**CELE_T22B7.7 HotDog ACOT-type domain-containing protein in Caenorhabditis elegans**

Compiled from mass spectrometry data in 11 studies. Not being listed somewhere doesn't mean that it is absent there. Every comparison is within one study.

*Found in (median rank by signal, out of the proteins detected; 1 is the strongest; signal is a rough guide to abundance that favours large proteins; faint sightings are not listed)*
adult worm [no. 1100 of 1900 (1 study)]
young adult [no. 1900 of 5400 (1 study)]
whole organism [no. 1700 of 4200 (4 studies, 800 to 3600)]
whole body [no. 2900 of 5100 (3 studies, 2600 to 3000)]

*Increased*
adult day 10 vs adult day 1 [single whole adult Caenorhabditis elegans worms]: 2.7x (n=10)
adult day 5 vs adult day 1 [single whole adult Caenorhabditis elegans worms]: 3.2x (n=11)
day 15 vs day 1 of adulthood, wild type [whole adult C. elegans worms]: 2.7x (n=4)
adult day 12 vs adult day 2, both control RNAi [whole adult Caenorhabditis elegans worms fed E. coli HT115]: 6.1x (n=5)

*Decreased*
added Sip1 vs no added chaperone [insoluble fraction of lysate from non-synchronized hsp-17 deletion Caenorhabditis elegans heated at 37 °C]: 1.9x (n=4)
tif-1A RNAi vs control RNAi at adult day 12 [whole adult Caenorhabditis elegans worms fed E. coli HT115]: 1.9x (n=5)
ncl-1 RNAi vs control RNAi at adult day 12 [whole adult Caenorhabditis elegans worms fed E. coli HT115]: 1.6x (n=5)
200 µg/mL silica nanoparticles vs water mock control [whole 4-day-old adult Caenorhabditis elegans EG1285 unc-47p::GFP GABAergic reporter worms]: 2.8x (n=6)
cisplatin (300 ug/ml, 6 h) vs untreated [1-day-old adult Caenorhabditis elegans wild-type worms]: 2.2x (n=4)
cisplatin (300 ug/ml, 6 h) vs untreated, in sek-1 mutants [1-day-old adult Caenorhabditis elegans sek-1 mutant worms]: 1.8x (n=4)

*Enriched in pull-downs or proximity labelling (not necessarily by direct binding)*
Sip1 pull-down vs pre-immune serum control, at 20 °C [antiserum co-immunoprecipitations from lysate of mixed-stage Caenorhabditis elegans worms]: 2.2x (n=3)